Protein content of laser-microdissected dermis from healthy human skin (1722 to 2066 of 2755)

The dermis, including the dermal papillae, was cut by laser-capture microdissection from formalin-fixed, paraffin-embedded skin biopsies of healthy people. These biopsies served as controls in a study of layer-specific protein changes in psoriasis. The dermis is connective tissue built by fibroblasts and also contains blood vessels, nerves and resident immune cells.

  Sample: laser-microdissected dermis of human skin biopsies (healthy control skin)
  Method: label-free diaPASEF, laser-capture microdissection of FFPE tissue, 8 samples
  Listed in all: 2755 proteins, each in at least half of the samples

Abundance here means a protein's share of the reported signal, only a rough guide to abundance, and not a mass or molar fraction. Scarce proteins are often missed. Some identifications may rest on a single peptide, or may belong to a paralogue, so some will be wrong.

| rank | gene | protein id | protein name | amount (ppm) |
| --- | --- | --- | --- | --- |
| 1722 | TMX3 | Q96JJ7 | Protein disulfide-isomerase TMX3 | 50 |
| 1723 | OXCT1 | P55809 | Succinyl-CoA:3-ketoacid coenzyme A transferase 1, mitochondrial | 50 |
| 1724 | BCKDHA | P12694 | 2-oxoisovalerate dehydrogenase subunit alpha, mitochondrial | 50 |
| 1725 | SMU1 | Q2TAY7 | WD40 repeat-containing protein SMU1 | 50 |
| 1726 | GSTT1 | P30711 | Glutathione S-transferase theta-1 | 50 |
| 1727 | YARS1 | P54577 | Tyrosine--tRNA ligase, cytoplasmic | 50 |
| 1728 | ATP6V0A1 | Q93050 | V-type proton ATPase 116 kDa subunit a 1 | 50 |
| 1729 | CCAR1 | Q8IX12 | Cell division cycle and apoptosis regulator protein 1 | 49 |
| 1730 | F12 | P00748 | Coagulation factor XII | 49 |
| 1731 | TRIM47 | Q96LD4 | E3 ubiquitin-protein ligase TRIM47 | 49 |
| 1732 | CSNK2A1 | P68400 | Casein kinase II subunit alpha | 49 |
| 1733 | EGFR | P00533 | Epidermal growth factor receptor | 49 |
| 1734 | ADRM1 | Q16186 | Proteasomal ubiquitin receptor ADRM1 | 49 |
| 1735 | HGS | O14964 | Hepatocyte growth factor-regulated tyrosine kinase substrate | 49 |
| 1736 | VPS25 | Q9BRG1 | Vacuolar protein-sorting-associated protein 25 | 49 |
| 1737 | NEK9 | Q8TD19 | Serine/threonine-protein kinase Nek9 | 49 |
| 1738 | RCC1 | P18754 | Regulator of chromosome condensation | 49 |
| 1739 | RPS27L | Q71UM5 | Ribosomal protein eS27-like | 49 |
| 1740 | POR | P16435 | NADPH--cytochrome P450 reductase | 49 |
| 1741 | ARHGEF1 | Q92888 | Rho guanine nucleotide exchange factor 1 | 49 |
| 1742 | KDSR | Q06136 | 3-ketodihydrosphingosine reductase | 49 |
| 1743 | NIPSNAP3A | Q9UFN0 | Protein NipSnap homolog 3A | 49 |
| 1744 | TACSTD2 | P09758 | Tumor-associated calcium signal transducer 2 | 49 |
| 1745 | PPM1M | Q96MI6 | Protein phosphatase 1M | 49 |
| 1746 | SRSF1 | Q07955 | Serine/arginine-rich splicing factor 1 | 49 |
| 1747 | CKAP5 | Q14008 | Cytoskeleton-associated protein 5 | 49 |
| 1748 | CCDC80 | Q76M96 | Coiled-coil domain-containing protein 80 | 49 |
| 1749 | DPP7 | Q9UHL4 | Dipeptidyl peptidase 2 | 49 |
| 1750 | PIN1 | Q13526 | Peptidyl-prolyl cis-trans isomerase NIMA-interacting 1 | 49 |
| 1751 | FARSA | Q9Y285 | Phenylalanine--tRNA ligase alpha subunit | 48 |
| 1752 | EXOC4 | Q96A65 | Exocyst complex component 4 | 48 |
| 1753 | INF2 | Q27J81 | Inverted formin-2 | 48 |
| 1754 | EIF2S2 | P20042 | Eukaryotic translation initiation factor 2 subunit 2 | 48 |
| 1755 | ANKZF1 | Q9H8Y5 | tRNA endonuclease ANKZF1 | 48 |
| 1756 | ALDH16A1 | Q8IZ83 | Aldehyde dehydrogenase family 16 member A1 | 48 |
| 1757 | MIA3 | Q5JRA6 | Transport and Golgi organization protein 1 homolog | 48 |
| 1758 | ALYREF | Q86V81 | THO complex subunit 4 | 48 |
| 1759 | YKT6 | O15498 | Synaptobrevin homolog YKT6 | 48 |
| 1760 | TRIOBP | Q9H2D6 | TRIO and F-actin-binding protein | 48 |
| 1761 | SSH3 | Q8TE77 | Protein phosphatase Slingshot homolog 3 | 48 |
| 1762 | FKBP8 | Q14318 | Peptidyl-prolyl cis-trans isomerase FKBP8 | 48 |
| 1763 | XPNPEP1 | Q9NQW7 | Xaa-Pro aminopeptidase 1 | 48 |
| 1764 | PRXL2A | Q9BRX8 | Peroxiredoxin-like 2A | 48 |
| 1765 | TXNRD2 | Q9NNW7 | Thioredoxin reductase 2, mitochondrial | 48 |
| 1766 | TPP2 | P29144 | Tripeptidyl-peptidase 2 | 47 |
| 1767 | SEC24D | O94855 | Protein transport protein Sec24D | 47 |
| 1768 | YBX1 | P67809 | Y-box-binding protein 1 | 47 |
| 1769 | ACOT13 | Q9NPJ3 | Acyl-coenzyme A thioesterase 13 | 47 |
| 1770 | PALM2AKAP2 | Q9Y2D5 | PALM2-AKAP2 fusion protein | 47 |
| 1771 | ITPA | Q9BY32 | Inosine triphosphate pyrophosphatase | 47 |
| 1772 | BAX | Q07812 | Apoptosis regulator BAX | 47 |
| 1773 | MFSD10 | Q14728 | Major facilitator superfamily domain-containing protein 10 | 47 |
| 1774 | PDCD5 | O14737 | Programmed cell death protein 5 | 47 |
| 1775 | ACAD9 | Q9H845 | Complex I assembly factor ACAD9, mitochondrial | 47 |
| 1776 | TBCD | Q9BTW9 | Tubulin-specific chaperone D | 47 |
| 1777 | MCCC2 | Q9HCC0 | Methylcrotonoyl-CoA carboxylase beta chain, mitochondrial | 47 |
| 1778 | ECPAS | Q5VYK3 | Proteasome adapter and scaffold protein ECM29 | 47 |
| 1779 | EIF5 | P55010 | Eukaryotic translation initiation factor 5 | 47 |
| 1780 | IVD | P26440 | Isovaleryl-CoA dehydrogenase, mitochondrial | 47 |
| 1781 | ITGAM | P11215 | Integrin alpha-M | 47 |
| 1782 | LRRFIP1 | Q32MZ4 | Leucine-rich repeat flightless-interacting protein 1 | 47 |
| 1783 | TRIM25 | Q14258 | E3 ubiquitin/ISG15 ligase TRIM25 | 47 |
| 1784 | COPS5 | Q92905 | COP9 signalosome complex subunit 5 | 47 |
| 1785 | MIA | Q16674 | Melanoma-derived growth regulatory protein | 47 |
| 1786 | WASF2 | Q9Y6W5 | Actin-binding protein WASF2 | 47 |
| 1787 | PCYT1A | P49585 | Choline-phosphate cytidylyltransferase A | 47 |
| 1788 | ACTR10 | Q9NZ32 | Actin-related protein 10 | 47 |
| 1789 | PGM3 | O95394 | Phosphoacetylglucosamine mutase | 47 |
| 1790 | DEK | P35659 | Protein DEK | 46 |
| 1791 | SPARC | P09486 | SPARC | 46 |
| 1792 | RAB21 | Q9UL25 | Ras-related protein Rab-21 | 46 |
| 1793 | HSDL2 | Q6YN16 | Hydroxysteroid dehydrogenase-like protein 2 | 46 |
| 1794 | PTPN11 | Q06124 | Tyrosine-protein phosphatase non-receptor type 11 | 46 |
| 1795 | MAN2B1 | O00754 | Lysosomal alpha-mannosidase | 46 |
| 1796 | SCRN2 | Q96FV2 | Secernin-2 | 46 |
| 1797 | TECR | Q9NZ01 | Very-long-chain enoyl-CoA reductase | 46 |
| 1798 | TNS3 | Q68CZ2 | Tensin-3 | 46 |
| 1799 | RAB8B | Q92930 | Ras-related protein Rab-8B | 46 |
| 1800 | RAD50 | Q92878 | DNA repair protein RAD50 | 46 |
| 1801 | COL4A5 | P29400 | Collagen alpha-5(IV) chain | 46 |
| 1802 | NDUFV1 | P49821 | NADH dehydrogenase [ubiquinone] flavoprotein 1, mitochondrial | 46 |
| 1803 | CPSF1 | Q10570 | Cleavage and polyadenylation specificity factor subunit 1 | 46 |
| 1804 | ATP2B1 | P20020 | Plasma membrane calcium-transporting ATPase 1 | 46 |
| 1805 | DKC1 | O60832 | H/ACA ribonucleoprotein complex subunit DKC1 | 46 |
| 1806 | SDCBP | O00560 | Syntenin-1 | 46 |
| 1807 | CYB5R2 | Q6BCY4 | NADH-cytochrome b5 reductase 2 | 46 |
| 1808 | DDRGK1 | Q96HY6 | DDRGK domain-containing protein 1 | 46 |
| 1809 | LNPEP | Q9UIQ6 | Leucyl-cystinyl aminopeptidase | 46 |
| 1810 | ITSN1 | Q15811 | Intersectin-1 | 46 |
| 1811 | GPX4 | P36969 | Phospholipid hydroperoxide glutathione peroxidase GPX4 | 45 |
| 1812 | IDH3B | O43837 | Isocitrate dehydrogenase [NAD] subunit beta, mitochondrial | 45 |
| 1813 | ARAP1 | Q96P48 | Arf-GAP with Rho-GAP domain, ANK repeat and PH domain-containing protein 1 | 45 |
| 1814 | TINAGL1 | Q9GZM7 | Tubulointerstitial nephritis antigen-like | 45 |
| 1815 | NUP205 | Q92621 | Nuclear pore complex protein Nup205 | 45 |
| 1816 | CHMP1B | Q7LBR1 | Charged multivesicular body protein 1b | 45 |
| 1817 | PPP1R18 | Q6NYC8 | Phostensin | 45 |
| 1818 | TSNAX | Q99598 | Translin-associated protein X | 45 |
| 1819 | BUB3 | O43684 | Mitotic checkpoint protein BUB3 | 45 |
| 1820 | UMPS | P11172 | Uridine 5'-monophosphate synthase | 45 |
| 1821 | AIMP2 | Q13155 | Aminoacyl tRNA synthase complex-interacting multifunctional protein 2 | 45 |
| 1822 | NCLN | Q969V3 | BOS complex subunit NCLN | 45 |
| 1823 | FAM98B | Q52LJ0 | Protein FAM98B | 45 |
| 1824 | PLPP3 | O14495 | Phospholipid phosphatase 3 | 45 |
| 1825 | RPS21 | P63220 | Small ribosomal subunit protein eS21 | 45 |
| 1826 | RBM8A | Q9Y5S9 | RNA-binding protein 8A | 45 |
| 1827 | PRPF6 | O94906 | Pre-mRNA-processing factor 6 | 45 |
| 1828 | RTN1 | Q16799 | Reticulon-1 | 45 |
| 1829 | NHERF1 | O14745 | Na(+)/H(+) exchange regulatory cofactor NHE-RF1 | 45 |
| 1830 | EIF3J | O75822 | Eukaryotic translation initiation factor 3 subunit J | 45 |
| 1831 | LSP1 | P33241 | Lymphocyte-specific protein 1 | 44 |
| 1832 | ARHGEF2 | Q92974 | Rho guanine nucleotide exchange factor 2 | 44 |
| 1833 | AGK | Q53H12 | Acylglycerol kinase, mitochondrial | 44 |
| 1834 | NCSTN | Q92542 | Nicastrin | 44 |
| 1835 | GYG1 | P46976 | Glycogenin-1 | 44 |
| 1836 | NHLRC2 | Q8NBF2 | NHL repeat-containing protein 2 | 44 |
| 1837 | NFIX | Q14938 | Nuclear factor 1 X-type | 44 |
| 1838 | NEXN | Q0ZGT2 | Nexilin | 44 |
| 1839 | PPIH | O43447 | Peptidyl-prolyl cis-trans isomerase H | 44 |
| 1840 | TXNDC12 | O95881 | Thioredoxin domain-containing protein 12 | 44 |
| 1841 | ELMO2 | Q96JJ3 | Engulfment and cell motility protein 2 | 44 |
| 1842 | CHMP4B | Q9H444 | Charged multivesicular body protein 4b | 44 |
| 1843 | GIMAP1 | Q8WWP7 | GTPase IMAP family member 1 | 44 |
| 1844 | CMAS | Q8NFW8 | N-acylneuraminate cytidylyltransferase | 44 |
| 1845 | SKIC8 | Q9GZS3 | Superkiller complex protein 8 | 44 |
| 1846 | PDS5B | Q9NTI5 | Sister chromatid cohesion protein PDS5 homolog B | 44 |
| 1847 | GMPPB | Q9Y5P6 | Mannose-1-phosphate guanylyltransferase catalytic subunit beta | 44 |
| 1848 | DMD | P11532 | Dystrophin | 44 |
| 1849 | FRMD6 | Q96NE9 | FERM domain-containing protein 6 | 44 |
| 1850 | CDC42BPB | Q9Y5S2 | Serine/threonine-protein kinase MRCK beta | 44 |
| 1851 | RPL36 | Q9Y3U8 | Large ribosomal subunit protein eL36 | 44 |
| 1852 | NAGA | P17050 | Alpha-N-acetylgalactosaminidase | 43 |
| 1853 | NUP98 | P52948 | Nuclear pore complex protein Nup98-Nup96 | 43 |
| 1854 | ALDH18A1 | P54886 | Delta-1-pyrroline-5-carboxylate synthase | 43 |
| 1855 | PFDN2 | Q9UHV9 | Prefoldin subunit 2 | 43 |
| 1856 | EIF2B3 | Q9NR50 | Translation initiation factor eIF2B subunit gamma | 43 |
| 1857 | SON | P18583 | Protein SON | 43 |
| 1858 | GNG2 | P59768 | Guanine nucleotide-binding protein G(I)/G(S)/G(O) subunit gamma-2 | 43 |
| 1859 | PMPCA | Q10713 | Mitochondrial-processing peptidase subunit alpha | 43 |
| 1860 | ZC3HAV1 | Q7Z2W4 | Zinc finger CCCH-type antiviral protein 1 | 43 |
| 1861 | UROD | P06132 | Uroporphyrinogen decarboxylase | 43 |
| 1862 | FUS | P35637 | RNA-binding protein FUS | 43 |
| 1863 | ABHD10 | Q9NUJ1 | Palmitoyl-protein thioesterase ABHD10, mitochondrial | 43 |
| 1864 | SEPTIN6 | Q14141 | Septin-6 | 43 |
| 1865 | EMC1 | Q8N766 | ER membrane protein complex subunit 1 | 43 |
| 1866 | RAP2B | P61225 | Ras-related protein Rap-2b | 43 |
| 1867 | PLBD2 | Q8NHP8 | Putative phospholipase B-like 2 | 43 |
| 1868 | SLC25A6 | P12236 | ADP/ATP translocase 3 | 43 |
| 1869 | EPS15L1 | Q9UBC2 | Epidermal growth factor receptor substrate 15-like 1 | 43 |
| 1870 | LSM2 | Q9Y333 | U6 snRNA-associated Sm-like protein LSm2 | 43 |
| 1871 | ERLIN1 | O75477 | Erlin-1 | 43 |
| 1872 | SRA1 | Q9HD15 | Steroid receptor RNA activator 1 | 43 |
| 1873 | MRGPRF | Q96AM1 | Mas-related G-protein coupled receptor member F | 42 |
| 1874 | THUMPD1 | Q9NXG2 | THUMP domain-containing protein 1 | 42 |
| 1875 | ACAD8 | Q9UKU7 | Isobutyryl-CoA dehydrogenase, mitochondrial | 42 |
| 1876 | SMC3 | Q9UQE7 | Structural maintenance of chromosomes protein 3 | 42 |
| 1877 | PPA2 | Q9H2U2 | Inorganic pyrophosphatase 2, mitochondrial | 42 |
| 1878 | LRBA | P50851 | Lipopolysaccharide-responsive and beige-like anchor protein | 42 |
| 1879 | DDX21 | Q9NR30 | Nucleolar RNA helicase 2 | 42 |
| 1880 | NDUFB10 | O96000 | NADH dehydrogenase [ubiquinone] 1 beta subcomplex subunit 10 | 42 |
| 1881 | PSMB10 | P40306 | Proteasome subunit beta type-10 | 42 |
| 1882 | KLKB1 | P03952 | Plasma kallikrein | 42 |
| 1883 | SMC1A | Q14683 | Structural maintenance of chromosomes protein 1A | 42 |
| 1884 | TOP2B | Q02880 | DNA topoisomerase 2-beta | 42 |
| 1885 | FARP1 | Q9Y4F1 | FERM, ARHGEF and pleckstrin domain-containing protein 1 | 42 |
| 1886 | OPTN | Q96CV9 | Optineurin | 42 |
| 1887 | AP1G1 | O43747 | AP-1 complex subunit gamma-1 | 42 |
| 1888 | FAM83H | Q6ZRV2 | Protein FAM83H | 42 |
| 1889 | KIF13B | Q9NQT8 | Kinesin-like protein KIF13B | 42 |
| 1890 | ALDH1L2 | Q3SY69 | Mitochondrial 10-formyltetrahydrofolate dehydrogenase | 42 |
| 1891 | PSMD10 | O75832 | 26S proteasome non-ATPase regulatory subunit 10 | 42 |
| 1892 | ANXA3 | P12429 | Annexin A3 | 42 |
| 1893 | EIF5B | O60841 | Eukaryotic translation initiation factor 5B | 42 |
| 1894 | DPYSL4 | O14531 | Dihydropyrimidinase-related protein 4 | 42 |
| 1895 | H1-2 | P16403 | Histone H1.2 | 42 |
| 1896 | LRRC59 | Q96AG4 | Leucine-rich repeat-containing protein 59 | 42 |
| 1897 | DCXR | Q7Z4W1 | L-xylulose reductase | 42 |
| 1898 | PLCB3 | Q01970 | 1-phosphatidylinositol 4,5-bisphosphate phosphodiesterase beta-3 | 42 |
| 1899 | STXBP1 | P61764 | Syntaxin-binding protein 1 | 42 |
| 1900 | PTGES3 | Q15185 | Prostaglandin E synthase 3 | 42 |
| 1901 | NDUFA10 | O95299 | NADH dehydrogenase [ubiquinone] 1 alpha subcomplex subunit 10, mitochondrial | 42 |
| 1902 | TMEM33 | P57088 | Transmembrane protein 33 | 41 |
| 1903 | DCTD | P32321 | Deoxycytidylate deaminase | 41 |
| 1904 | CTHRC1 | Q96CG8 | Collagen triple helix repeat-containing protein 1 | 41 |
| 1905 | ACSL1 | P33121 | Long-chain-fatty-acid--CoA ligase 1 | 41 |
| 1906 | GATD1 | Q8NB37 | Glutamine amidotransferase-like class 1 domain-containing protein 1 | 41 |
| 1907 | UBA6 | A0AVT1 | Ubiquitin-like modifier-activating enzyme 6 | 41 |
| 1908 | CFAP20 | Q9Y6A4 | Cilia- and flagella-associated protein 20 | 41 |
| 1909 | NUDT19 | A8MXV4 | Acyl-coenzyme A diphosphatase NUDT19 | 41 |
| 1910 | VAMP3 | Q15836 | Vesicle-associated membrane protein 3 | 41 |
| 1911 | IGKV1-8 | A0A0C4DH67 | Immunoglobulin kappa variable 1-8 | 41 |
| 1912 | PFDN1 | O60925 | Prefoldin subunit 1 | 41 |
| 1913 | CAPN5 | O15484 | Calpain-5 | 41 |
| 1914 | CASP1 | P29466 | Caspase-1 | 41 |
| 1915 | PMPCB | O75439 | Mitochondrial-processing peptidase subunit beta | 41 |
| 1916 | GLS | O94925 | Glutaminase kidney isoform, mitochondrial | 41 |
| 1917 | NUP62 | P37198 | Nuclear pore glycoprotein p62 | 41 |
| 1918 | WDR91 | A4D1P6 | WD repeat-containing protein 91 | 41 |
| 1919 | SNTB1 | Q13884 | Beta-1-syntrophin | 41 |
| 1920 | SCRIB | Q14160 | Protein scribble homolog | 41 |
| 1921 | GBP1 | P32455 | Guanylate-binding protein 1 | 41 |
| 1922 | COPS6 | Q7L5N1 | COP9 signalosome complex subunit 6 | 41 |
| 1923 | NDUFA6 | P56556 | NADH dehydrogenase [ubiquinone] 1 alpha subcomplex subunit 6 | 41 |
| 1924 | NOMO3 | P69849 | BOS complex subunit NOMO3 | 41 |
| 1925 | AP3S1 | Q92572 | AP-3 complex subunit sigma-1 | 40 |
| 1926 | PSMD4 | P55036 | 26S proteasome non-ATPase regulatory subunit 4 | 40 |
| 1927 | SNCG | O76070 | Gamma-synuclein | 40 |
| 1928 | EWSR1 | Q01844 | RNA-binding protein EWS | 40 |
| 1929 | DAG1 | Q14118 | Dystroglycan 1 | 40 |
| 1930 | HMGN2 | P05204 | Non-histone chromosomal protein HMG-17 | 40 |
| 1931 | PLAA | Q9Y263 | Phospholipase A-2-activating protein | 40 |
| 1932 | RABL6 | Q3YEC7 | Rab-like protein 6 | 40 |
| 1933 | SCAMP3 | O14828 | Secretory carrier-associated membrane protein 3 | 40 |
| 1934 | PSME3 | P61289 | Proteasome activator complex subunit 3 | 40 |
| 1935 | EXOC3 | O60645 | Exocyst complex component 3 | 40 |
| 1936 | DYNC1LI1 | Q9Y6G9 | Cytoplasmic dynein 1 light intermediate chain 1 | 40 |
| 1937 | HSD17B12 | Q53GQ0 | Very-long-chain 3-oxoacyl-CoA reductase | 40 |
| 1938 | ARL8A | Q96BM9 | ADP-ribosylation factor-like protein 8A | 40 |
| 1939 | GFUS | Q13630 | GDP-L-fucose synthase | 40 |
| 1940 | UBE2L3 | P68036 | Ubiquitin-conjugating enzyme E2 L3 | 40 |
| 1941 | MAP1S | Q66K74 | Microtubule-associated protein 1S | 40 |
| 1942 | ROCK1 | Q13464 | Rho-associated protein kinase 1 | 40 |
| 1943 | SPCS2 | Q15005 | Signal peptidase complex subunit 2 | 40 |
| 1944 | TIMM44 | O43615 | Mitochondrial import inner membrane translocase subunit TIM44 | 40 |
| 1945 | NHP2 | Q9NX24 | H/ACA ribonucleoprotein complex subunit 2 | 40 |
| 1946 | P4HA1 | P13674 | Prolyl 4-hydroxylase subunit alpha-1 | 40 |
| 1947 | PRKG1 | Q13976 | cGMP-dependent protein kinase 1 | 40 |
| 1948 | PDP1 | Q9P0J1 | [Pyruvate dehydrogenase [acetyl-transferring]]-phosphatase 1, mitochondrial | 40 |
| 1949 | AP1M1 | Q9BXS5 | AP-1 complex subunit mu-1 | 40 |
| 1950 | STAT5A | P42229 | Signal transducer and activator of transcription 5A | 40 |
| 1951 | ALDH3B1 | P43353 | Aldehyde dehydrogenase family 3 member B1 | 40 |
| 1952 | DHX30 | Q7L2E3 | ATP-dependent RNA helicase DHX30 | 40 |
| 1953 | IGBP1 | P78318 | Immunoglobulin-binding protein 1 | 40 |
| 1954 | CLTA | P09496 | Clathrin light chain A | 40 |
| 1955 | PCBD1 | P61457 | Pterin-4-alpha-carbinolamine dehydratase | 40 |
| 1956 | NUP107 | P57740 | Nuclear pore complex protein Nup107 | 39 |
| 1957 | KIAA1217 | Q5T5P2 | Sickle tail protein homolog | 39 |
| 1958 | MMUT | P22033 | Methylmalonyl-CoA mutase, mitochondrial | 39 |
| 1959 | NPLOC4 | Q8TAT6 | Nuclear protein localization protein 4 homolog | 39 |
| 1960 | ELOB | Q15370 | Elongin-B | 39 |
| 1961 | STXBP3 | O00186 | Syntaxin-binding protein 3 | 39 |
| 1962 | SEC11A | P67812 | Signal peptidase complex catalytic subunit SEC11A | 39 |
| 1963 | CISD2 | Q8N5K1 | CDGSH iron-sulfur domain-containing protein 2 | 39 |
| 1964 | S100A16 | Q96FQ6 | Protein S100-A16 | 39 |
| 1965 | FAM180B | Q6P0A1 | Protein FAM180B | 39 |
| 1966 | ELP1 | O95163 | Elongator complex protein 1 | 39 |
| 1967 | RPRD1B | Q9NQG5 | Regulation of nuclear pre-mRNA domain-containing protein 1B | 39 |
| 1968 | PIP4K2A | P48426 | Phosphatidylinositol 5-phosphate 4-kinase type-2 alpha | 39 |
| 1969 | CNOT1 | A5YKK6 | CCR4-NOT transcription complex subunit 1 | 39 |
| 1970 | RANBP2 | P49792 | E3 SUMO-protein ligase RanBP2 | 39 |
| 1971 | AZGP1 | P25311 | Zinc-alpha-2-glycoprotein | 39 |
| 1972 | HMGB2 | P26583 | High mobility group protein B2 | 39 |
| 1973 | LRG1 | P02750 | Leucine-rich alpha-2-glycoprotein | 39 |
| 1974 | FKBP5 | Q13451 | Peptidyl-prolyl cis-trans isomerase FKBP5 | 39 |
| 1975 | AMPD2 | Q01433 | AMP deaminase 2 | 39 |
| 1976 | SNX27 | Q96L92 | Sorting nexin-27 | 39 |
| 1977 | DAB2 | P98082 | Disabled homolog 2 | 39 |
| 1978 | SACM1L | Q9NTJ5 | Phosphatidylinositol-3-phosphatase SAC1 | 39 |
| 1979 | TOMM70 | O94826 | Mitochondrial import receptor subunit TOM70 | 39 |
| 1980 | NFIB | O00712 | Nuclear factor 1 B-type | 39 |
| 1981 | TARS1 | P26639 | Threonine--tRNA ligase 1, cytoplasmic | 39 |
| 1982 | CCDC22 | O60826 | Coiled-coil domain-containing protein 22 | 39 |
| 1983 | MTREX | P42285 | Exosome RNA helicase MTR4 | 39 |
| 1984 | PHLDB1 | Q86UU1 | Pleckstrin homology-like domain family B member 1 | 39 |
| 1985 | PLOD1 | Q02809 | Procollagen-lysine,2-oxoglutarate 5-dioxygenase 1 | 38 |
| 1986 | LUC7L2 | Q9Y383 | Putative RNA-binding protein Luc7-like 2 | 38 |
| 1987 | SUPT16H | Q9Y5B9 | FACT complex subunit SPT16 | 38 |
| 1988 | LTC4S | Q16873 | Leukotriene C4 synthase | 38 |
| 1989 | PRKAG1 | P54619 | 5'-AMP-activated protein kinase subunit gamma-1 | 38 |
| 1990 | CYB5A | P00167 | Cytochrome b5 | 38 |
| 1991 | RELA | Q04206 | Transcription factor p65 | 38 |
| 1992 | PI4KA | P42356 | Phosphatidylinositol 4-kinase alpha | 38 |
| 1993 | TAOK1 | Q7L7X3 | Serine/threonine-protein kinase TAO1 | 38 |
| 1994 | OSBP | P22059 | Oxysterol-binding protein 1 | 38 |
| 1995 | SMAP1 | Q8IYB5 | Stromal membrane-associated protein 1 | 38 |
| 1996 | ABCA8 | O94911 | ABC-type organic anion transporter ABCA8 | 38 |
| 1997 | PABPC4 | Q13310 | Polyadenylate-binding protein 4 | 38 |
| 1998 | SNAP23 | O00161 | Synaptosomal-associated protein 23 | 38 |
| 1999 | NME3 | Q13232 | Nucleoside diphosphate kinase 3 | 38 |
| 2000 | MAMDC2 | Q7Z304 | MAM domain-containing protein 2 | 38 |
| 2001 | GLRX3 | O76003 | Glutaredoxin-3 | 38 |
| 2002 | RPS17 | P08708 | Small ribosomal subunit protein eS17 | 38 |
| 2003 | PRKRA | O75569 | Interferon-inducible double-stranded RNA-dependent protein kinase activator A | 38 |
| 2004 | GIT1 | Q9Y2X7 | ARF GTPase-activating protein GIT1 | 38 |
| 2005 | EIF3H | O15372 | Eukaryotic translation initiation factor 3 subunit H | 38 |
| 2006 | CD2AP | Q9Y5K6 | CD2-associated protein | 38 |
| 2007 | ACADSB | P45954 | Short/branched chain specific acyl-CoA dehydrogenase, mitochondrial | 38 |
| 2008 | ISOC2 | Q96AB3 | Isochorismatase domain-containing protein 2 | 38 |
| 2009 | C1orf198 | Q9H425 | Uncharacterized protein C1orf198 | 37 |
| 2010 | BACC1 | Q8IXM2 | BPTF-associated chromatin complex component 1 | 37 |
| 2011 | LSM3 | P62310 | U6 snRNA-associated Sm-like protein LSm3 | 37 |
| 2012 | HPGD | P15428 | 15-hydroxyprostaglandin dehydrogenase [NAD(+)] | 37 |
| 2013 | DHX36 | Q9H2U1 | ATP-dependent DNA/RNA helicase DHX36 | 37 |
| 2014 | CD47 | Q08722 | Leukocyte surface antigen CD47 | 37 |
| 2015 | POLR2B | P30876 | DNA-directed RNA polymerase II subunit RPB2 | 37 |
| 2016 | PACS1 | Q6VY07 | Phosphofurin acidic cluster sorting protein 1 | 37 |
| 2017 | TARDBP | Q13148 | TAR DNA-binding protein 43 | 37 |
| 2018 | TNPO3 | Q9Y5L0 | Transportin-3 | 37 |
| 2019 | PRRC1 | Q96M27 | Protein PRRC1 | 37 |
| 2020 | IPO7 | O95373 | Importin-7 | 37 |
| 2021 | SEC16A | O15027 | Protein transport protein Sec16A | 37 |
| 2022 | TOM1L2 | Q6ZVM7 | TOM1-like protein 2 | 37 |
| 2023 | ABCF1 | Q8NE71 | ATP-binding cassette sub-family F member 1 | 37 |
| 2024 | C1R | P00736 | Complement C1r subcomponent | 37 |
| 2025 | TSG101 | Q99816 | Tumor susceptibility gene 101 protein | 37 |
| 2026 | NPEPL1 | Q8NDH3 | Probable aminopeptidase NPEPL1 | 37 |
| 2027 | RP2 | O75695 | Protein XRP2 | 37 |
| 2028 | FCGRT | P55899 | IgG receptor FcRn large subunit p51 | 37 |
| 2029 | SEPTIN5 | Q99719 | Septin-5 | 36 |
| 2030 | NFIC | P08651 | Nuclear factor 1 C-type | 36 |
| 2031 | FEN1 | P39748 | Flap endonuclease 1 | 36 |
| 2032 | NADK2 | Q4G0N4 | NAD kinase 2, mitochondrial | 36 |
| 2033 | POLDIP3 | Q9BY77 | Polymerase delta-interacting protein 3 | 36 |
| 2034 | SRPX2 | O60687 | Sushi repeat-containing protein SRPX2 | 36 |
| 2035 | QDPR | P09417 | Dihydropteridine reductase | 36 |
| 2036 | RMDN1 | Q96DB5 | Regulator of microtubule dynamics protein 1 | 36 |
| 2037 | SRPRA | P08240 | Signal recognition particle receptor subunit alpha | 36 |
| 2038 | EXOC6B | Q9Y2D4 | Exocyst complex component 6B | 36 |
| 2039 | RHEB | Q15382 | GTP-binding protein Rheb | 36 |
| 2040 | F9 | P00740 | Coagulation factor IX | 36 |
| 2041 | SRSF5 | Q13243 | Serine/arginine-rich splicing factor 5 | 36 |
| 2042 | DNAJB1 | P25685 | DnaJ homolog subfamily B member 1 | 36 |
| 2043 | U2SURP | O15042 | U2 snRNP-associated SURP motif-containing protein | 36 |
| 2044 | RCC2 | Q9P258 | Protein RCC2 | 36 |
| 2045 | ALDH4A1 | P30038 | Delta-1-pyrroline-5-carboxylate dehydrogenase, mitochondrial | 36 |
| 2046 | CUL3 | Q13618 | Cullin-3 | 36 |
| 2047 | SRPRB | Q9Y5M8 | Signal recognition particle receptor subunit beta | 35 |
| 2048 | SEC24B | O95487 | Protein transport protein Sec24B | 35 |
| 2049 | ABLIM1 | O14639 | Actin-binding LIM protein 1 | 35 |
| 2050 | CPT1A | P50416 | Carnitine O-palmitoyltransferase 1, liver isoform | 35 |
| 2051 | SCCPDH | Q8NBX0 | Saccharopine dehydrogenase-like oxidoreductase | 35 |
| 2052 | PLOD3 | O60568 | Multifunctional procollagen lysine hydroxylase and glycosyltransferase LH3 | 35 |
| 2053 | ENO3 | P13929 | Beta-enolase | 35 |
| 2054 | PSMF1 | Q92530 | Proteasome inhibitor PI31 subunit | 35 |
| 2055 | SNX8 | Q9Y5X2 | Sorting nexin-8 | 35 |
| 2056 | CPSF7 | Q8N684 | Cleavage and polyadenylation specificity factor subunit 7 | 35 |
| 2057 | CYBB | P04839 | NADPH oxidase 2 | 35 |
| 2058 | SUMO1 | P63165 | Small ubiquitin-related modifier 1 | 35 |
| 2059 | AKAP17A | Q02040 | A-kinase anchor protein 17A | 35 |
| 2060 | MYO1G | B0I1T2 | Unconventional myosin-Ig | 35 |
| 2061 | GUK1 | Q16774 | Guanylate kinase | 35 |
| 2062 | TRIM23 | P36406 | E3 ubiquitin-protein ligase TRIM23 | 35 |
| 2063 | PDE12 | Q6L8Q7 | 2',5'-phosphodiesterase 12 | 35 |
| 2064 | RPL35 | P42766 | Large ribosomal subunit protein uL29 | 35 |
| 2065 | SRSF9 | Q13242 | Serine/arginine-rich splicing factor 9 | 35 |
| 2066 | EXOC5 | O00471 | Exocyst complex component 5 | 35 |